Title: ACOX1 Acyl-coenzyme A oxidase, Oryctolagus cuniculus

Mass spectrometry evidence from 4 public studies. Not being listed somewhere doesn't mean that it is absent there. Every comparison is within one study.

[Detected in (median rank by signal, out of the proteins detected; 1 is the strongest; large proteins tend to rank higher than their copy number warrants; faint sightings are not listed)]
- liver (Oryctolagus cuniculus with Rabbit haemorrhagic disease virus) | #94 of 1200 (1 study)
- liver | #130 of 800 (3 studies, 98 to 140)
- heart left ventricle | #1400 of 4300 (1 study)